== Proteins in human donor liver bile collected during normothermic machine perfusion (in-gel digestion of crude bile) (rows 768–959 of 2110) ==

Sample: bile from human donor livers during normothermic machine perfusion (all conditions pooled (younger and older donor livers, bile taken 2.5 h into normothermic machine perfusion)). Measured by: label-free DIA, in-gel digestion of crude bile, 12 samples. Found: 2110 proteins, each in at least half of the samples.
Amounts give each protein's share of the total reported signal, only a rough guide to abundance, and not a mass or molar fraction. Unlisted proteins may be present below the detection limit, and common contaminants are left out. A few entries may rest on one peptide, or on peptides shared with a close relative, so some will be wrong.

- PRKAR1A (cAMP-dependent protein kinase type I-alpha regulatory subunit)  92 ppm
- HBZ (Hemoglobin subunit zeta)  92 ppm, detected in 11 of 12
- FERMT2 (Fermitin family homolog 2)  92 ppm
- EEF1D (Elongation factor 1-delta)  91 ppm
- PROC (Vitamin K-dependent protein C)  91 ppm, detected in 10 of 12
- MMP7 (Matrilysin)  91 ppm, detected in 10 of 12
- HNRNPA3 (Heterogeneous nuclear ribonucleoprotein A3)  91 ppm
- TIMP4 (Metalloproteinase inhibitor 4)  91 ppm, detected in 11 of 12
- GDI1 (Rab GDP dissociation inhibitor alpha)  91 ppm
- MAT2B (Methionine adenosyltransferase 2 subunit beta)  90 ppm
- ICAM1 (Intercellular adhesion molecule 1)  90 ppm
- ABCG8 (ATP-binding cassette sub-family G member 8)  90 ppm, detected in 10 of 12
- BAAT (Bile acid-CoA:amino acid N-acyltransferase)  90 ppm, detected in 11 of 12
- CEACAM1 (Cell adhesion molecule CEACAM1)  90 ppm, detected in 9 of 12
- HMGCS1 (Hydroxymethylglutaryl-CoA synthase, cytoplasmic)  89 ppm, detected in 11 of 12
- ACSL1 (Long-chain-fatty-acid--CoA ligase 1)  89 ppm
- LEPR (Leptin receptor)  89 ppm, detected in 10 of 12
- MRC1 (Macrophage mannose receptor 1)  89 ppm, detected in 11 of 12
- MGST3 (Glutathione S-transferase 3, mitochondrial)  89 ppm, detected in 10 of 12
- RAP2B (Ras-related protein Rap-2b)  89 ppm
- DBNL (Drebrin-like protein)  89 ppm, detected in 10 of 12
- PLSCR4 (Phospholipid scramblase 4)  88 ppm, detected in 10 of 12
- BID (BH3-interacting domain death agonist)  88 ppm, detected in 8 of 12
- FAF1 (FAS-associated factor 1)  88 ppm, detected in 11 of 12
- COX4I1 (Cytochrome c oxidase subunit 4 isoform 1, mitochondrial)  88 ppm, detected in 10 of 12
- FABP5 (Fatty acid-binding protein 5)  88 ppm, detected in 11 of 12
- MT1X (Metallothionein-1X)  87 ppm
- PTPRJ (Receptor-type tyrosine-protein phosphatase eta)  87 ppm, detected in 11 of 12
- ECH1 (Delta(3,5)-Delta(2,4)-dienoyl-CoA isomerase, mitochondrial)  87 ppm, detected in 11 of 12
- TAGLN (Transgelin)  87 ppm
- DNPEP (Aspartyl aminopeptidase)  87 ppm
- LPA (Apolipoprotein(a))  86 ppm
- PGK2 (Phosphoglycerate kinase 2)  86 ppm, detected in 9 of 12
- PAFAH1B3 (Platelet-activating factor acetylhydrolase IB subunit alpha1)  86 ppm, detected in 11 of 12
- AHNAK (Neuroblast differentiation-associated protein AHNAK)  85 ppm
- CCT4 (T-complex protein 1 subunit delta)  85 ppm
- SCARB1 (Scavenger receptor class B member 1)  85 ppm, detected in 9 of 12
- GLUD1 (Glutamate dehydrogenase 1, mitochondrial)  85 ppm, detected in 11 of 12
- MST1 (Hepatocyte growth factor-like protein)  85 ppm
- MGST1 (Microsomal glutathione S-transferase 1)  84 ppm, detected in 9 of 12
- EIF6 (Eukaryotic translation initiation factor 6)  84 ppm
- CPD (Carboxypeptidase D)  84 ppm
- SERPINA6 (Corticosteroid-binding globulin)  84 ppm
- RPS18 (Small ribosomal subunit protein uS13)  84 ppm, detected in 11 of 12
- IQGAP2 (Ras GTPase-activating-like protein IQGAP2)  84 ppm
- S100A6 (Protein S100-A6)  84 ppm, detected in 8 of 12
- PPP2R2A (Serine/threonine-protein phosphatase 2A 55 kDa regulatory subunit B alpha isoform)  83 ppm, detected in 11 of 12
- CAPZA2 (F-actin-capping protein subunit alpha-2)  83 ppm
- GLRX3 (Glutaredoxin-3)  83 ppm, detected in 10 of 12
- HSD17B4 (Peroxisomal multifunctional enzyme type 2)  83 ppm, detected in 11 of 12
- DNM2 (Dynamin-2)  83 ppm
- PTPRD (Receptor-type tyrosine-protein phosphatase delta)  83 ppm
- AP1B1 (AP-1 complex subunit beta-1)  83 ppm
- PLSCR1 (Phospholipid scramblase 1)  82 ppm, detected in 9 of 12
- HLA-B (HLA class I histocompatibility antigen, B alpha chain)  82 ppm, detected in 9 of 12
- HJV (Hemojuvelin)  82 ppm, detected in 8 of 12
- S100A4 (Protein S100-A4)  82 ppm
- CAPZA1 (F-actin-capping protein subunit alpha-1)  82 ppm
- GNPDA1 (Glucosamine-6-phosphate deaminase 1)  82 ppm
- PFKL (ATP-dependent 6-phosphofructokinase, liver type)  82 ppm
- PODN (Podocan)  82 ppm
- GNAQ (Guanine nucleotide-binding protein G(q) subunit alpha)  82 ppm, detected in 8 of 12
- H1-4 (Histone H1.4)  82 ppm
- TPP1 (Tripeptidyl-peptidase 1)  82 ppm, detected in 10 of 12
- PLXNB1 (Plexin-B1)  81 ppm
- PPP1CA (Serine/threonine-protein phosphatase PP1-alpha catalytic subunit)  81 ppm
- PSMD9 (26S proteasome non-ATPase regulatory subunit 9)  81 ppm
- SDC1 (Syndecan-1)  81 ppm, detected in 10 of 12
- TFG (Protein TFG)  81 ppm
- PGM3 (Phosphoacetylglucosamine mutase)  81 ppm, detected in 11 of 12
- PLPBP (Pyridoxal phosphate homeostasis protein)  81 ppm
- CHMP2A (Charged multivesicular body protein 2a)  81 ppm
- SEMA4C (Semaphorin-4C)  81 ppm, detected in 7 of 12
- WIPI2 (WD repeat domain phosphoinositide-interacting protein 2)  81 ppm, detected in 11 of 12
- CNRIP1 (CB1 cannabinoid receptor-interacting protein 1)  80 ppm, detected in 11 of 12
- ALDOC (Fructose-bisphosphate aldolase C)  80 ppm
- PRSS8 (Prostasin)  80 ppm, detected in 11 of 12
- SERPINA7 (Thyroxine-binding globulin)  80 ppm
- SLC25A1 (Tricarboxylate transport protein, mitochondrial)  80 ppm, detected in 9 of 12
- CLINT1 (Clathrin interactor 1)  80 ppm, detected in 8 of 12
- TPMT (Thiopurine S-methyltransferase)  80 ppm
- MMP1 (Interstitial collagenase)  80 ppm
- BGN (Biglycan)  80 ppm
- UROD (Uroporphyrinogen decarboxylase)  80 ppm, detected in 11 of 12
- UBE2M (NEDD8-conjugating enzyme Ubc12)  79 ppm, detected in 8 of 12
- NANS (N-acetylneuraminate-9-phosphate synthase)  79 ppm, detected in 11 of 12
- GSTZ1 (Maleylacetoacetate isomerase)  79 ppm
- PSMD12 (26S proteasome non-ATPase regulatory subunit 12)  79 ppm, detected in 9 of 12
- UBA5 (Ubiquitin-like modifier-activating enzyme 5)  79 ppm, detected in 7 of 12
- PDIA6 (Protein disulfide-isomerase A6)  79 ppm
- DDI2 (Protein DDI1 homolog 2)  79 ppm
- ADI1 (Acireductone dioxygenase)  79 ppm, detected in 10 of 12
- CNP (2',3'-cyclic-nucleotide 3'-phosphodiesterase)  79 ppm
- IST1 (IST1 homolog)  79 ppm
- ACAA2 (3-ketoacyl-CoA thiolase, mitochondrial)  79 ppm
- APOC3 (Apolipoprotein C-III)  78 ppm, detected in 9 of 12
- IQGAP1 (Ras GTPase-activating-like protein IQGAP1)  78 ppm
- RNPEP (Aminopeptidase B)  78 ppm
- TXNRD1 (Thioredoxin reductase 1, cytoplasmic)  78 ppm
- RTCB (RNA-splicing ligase RtcB homolog)  78 ppm, detected in 10 of 12
- HNRNPR (Heterogeneous nuclear ribonucleoprotein R)  78 ppm
- GPD1 (Glycerol-3-phosphate dehydrogenase [NAD(+)], cytoplasmic)  77 ppm
- ARPC5 (Actin-related protein 2/3 complex subunit 5)  77 ppm, detected in 11 of 12
- BTD (Biotinidase)  76 ppm
- SEPTIN11 (Septin-11)  76 ppm
- STX3 (Syntaxin-3)  76 ppm, detected in 6 of 12
- ETFB (Electron transfer flavoprotein subunit beta)  76 ppm, detected in 8 of 12
- GCLM (Glutamate--cysteine ligase regulatory subunit)  76 ppm
- CUL3 (Cullin-3)  76 ppm, detected in 10 of 12
- VASN (Vasorin)  76 ppm
- SYNGR2 (Synaptogyrin-2)  75 ppm, detected in 10 of 12
- NPEPPS (Puromycin-sensitive aminopeptidase)  75 ppm
- ACOT1 (Acyl-coenzyme A thioesterase 1)  75 ppm, detected in 11 of 12
- COL18A1 (Collagen alpha-1(XVIII) chain)  75 ppm
- LASP1 (LIM and SH3 domain protein 1)  75 ppm
- ASAH1 (Acid ceramidase)  75 ppm, detected in 11 of 12
- INSR (Insulin receptor)  75 ppm, detected in 10 of 12
- HSPA4 (Heat shock 70 kDa protein 4)  74 ppm
- MASP1 (Mannan-binding lectin serine protease 1)  74 ppm
- IPO7 (Importin-7)  74 ppm, detected in 11 of 12
- RPS3A (Small ribosomal subunit protein eS1)  74 ppm
- PACSIN2 (Protein kinase C and casein kinase substrate in neurons protein 2)  74 ppm, detected in 10 of 12
- PCYOX1 (Prenylcysteine oxidase 1)  74 ppm, detected in 11 of 12
- FN3KRP (Ketosamine-3-kinase)  74 ppm, detected in 11 of 12
- ENTPD8 (Ectonucleoside triphosphate diphosphohydrolase 8)  73 ppm, detected in 8 of 12
- GPS1 (COP9 signalosome complex subunit 1)  73 ppm
- ATP2B2 (Plasma membrane calcium-transporting ATPase 2)  73 ppm, detected in 10 of 12
- AKR7A2 (Aflatoxin B1 aldehyde reductase member 2)  73 ppm
- TREH (Trehalase)  73 ppm, detected in 10 of 12
- PITPNA (Phosphatidylinositol transfer protein alpha isoform)  73 ppm, detected in 11 of 12
- HEXA (Beta-hexosaminidase subunit alpha)  73 ppm, detected in 11 of 12
- TPP2 (Tripeptidyl-peptidase 2)  73 ppm
- ANXA1 (Annexin A1)  73 ppm
- SKP1 (S-phase kinase-associated protein 1)  73 ppm, detected in 11 of 12
- HNRNPA1 (Heterogeneous nuclear ribonucleoprotein A1)  73 ppm
- CDH1 (Cadherin-1)  73 ppm
- RNF123 (E3 ubiquitin-protein ligase RNF123)  73 ppm, detected in 11 of 12
- SNX2 (Sorting nexin-2)  72 ppm, detected in 10 of 12
- PRKAG1 (5'-AMP-activated protein kinase subunit gamma-1)  72 ppm, detected in 6 of 12
- ARHGDIB (Rho GDP-dissociation inhibitor 2)  72 ppm
- SPARC (SPARC)  72 ppm, detected in 9 of 12
- GMPR (GMP reductase 1)  72 ppm, detected in 11 of 12
- G6PD (Glucose-6-phosphate 1-dehydrogenase)  72 ppm
- CD151 (CD151 antigen)  72 ppm, detected in 10 of 12
- HNRNPK (Heterogeneous nuclear ribonucleoprotein K)  72 ppm
- FBXO7 (F-box only protein 7)  72 ppm, detected in 9 of 12
- S100A9 (Protein S100-A9)  72 ppm
- EIF2S1 (Eukaryotic translation initiation factor 2 subunit 1)  72 ppm
- FLOT2 (Flotillin-2)  72 ppm
- ALDH8A1 (2-aminomuconic semialdehyde dehydrogenase)  72 ppm
- HADHB (Trifunctional enzyme subunit beta, mitochondrial)  72 ppm, detected in 10 of 12
- GNA11 (Guanine nucleotide-binding protein subunit alpha-11)  71 ppm, detected in 11 of 12
- STK24 (Serine/threonine-protein kinase 24)  71 ppm, detected in 8 of 12
- GSTM1 (Glutathione S-transferase Mu 1)  71 ppm, detected in 7 of 12
- F5 (Coagulation factor V)  71 ppm
- XRCC6 (X-ray repair cross-complementing protein 6)  71 ppm
- HLA-A (HLA class I histocompatibility antigen, A alpha chain)  71 ppm, detected in 11 of 12
- SEPTIN7 (Septin-7)  70 ppm
- MAT2A (S-adenosylmethionine synthase isoform type-2)  70 ppm
- PSMG2 (Proteasome assembly chaperone 2)  70 ppm, detected in 9 of 12
- PSMC4 (26S proteasome regulatory subunit 6B)  70 ppm
- PRKDC (DNA-dependent protein kinase catalytic subunit)  70 ppm, detected in 10 of 12
- SUGT1 (Protein SGT1 homolog)  70 ppm
- SLC23A1 (Solute carrier family 23 member 1)  70 ppm, detected in 9 of 12
- HNRNPF (Heterogeneous nuclear ribonucleoprotein F)  70 ppm
- PHB2 (Prohibitin-2)  70 ppm, detected in 10 of 12
- MYLK (Myosin light chain kinase, smooth muscle)  69 ppm
- C4BPB (C4b-binding protein beta chain)  69 ppm, detected in 11 of 12
- GCHFR (GTP cyclohydrolase 1 feedback regulatory protein)  69 ppm
- RARRES2 (Retinoic acid receptor responder protein 2)  69 ppm, detected in 11 of 12
- XPNPEP2 (Xaa-Pro aminopeptidase 2)  69 ppm, detected in 7 of 12
- PSMB9 (Proteasome subunit beta type-9)  69 ppm, detected in 11 of 12
- SFPQ (Splicing factor, proline- and glutamine-rich)  69 ppm
- PSMD11 (26S proteasome non-ATPase regulatory subunit 11)  68 ppm
- FKBP3 (Peptidyl-prolyl cis-trans isomerase FKBP3)  68 ppm
- LCAT (Phosphatidylcholine-sterol acyltransferase)  68 ppm
- YWHAH (14-3-3 protein eta)  68 ppm
- SHBG (Sex hormone-binding globulin)  68 ppm, detected in 11 of 12
- SERPINB8 (Serpin B8)  68 ppm
- ECHS1 (Enoyl-CoA hydratase, mitochondrial)  68 ppm, detected in 11 of 12
- RSU1 (Ras suppressor protein 1)  68 ppm, detected in 11 of 12
- PFAS (Phosphoribosylformylglycinamidine synthase)  68 ppm
- CD5L (CD5 antigen-like)  68 ppm
- STXBP2 (Syntaxin-binding protein 2)  68 ppm, detected in 11 of 12
- AIFM1 (Apoptosis-inducing factor 1, mitochondrial)  68 ppm, detected in 11 of 12
- DSP (Desmoplakin)  68 ppm
- CHI3L1 (Chitinase-3-like protein 1)  68 ppm
- RBKS (Ribokinase)  67 ppm, detected in 11 of 12
- VSIG4 (V-set and immunoglobulin domain-containing protein 4)  67 ppm
- WARS1 (Tryptophan--tRNA ligase, cytoplasmic)  67 ppm, detected in 11 of 12
- COPS3 (COP9 signalosome complex subunit 3)  67 ppm
- CLTCL1 (Clathrin heavy chain 2)  67 ppm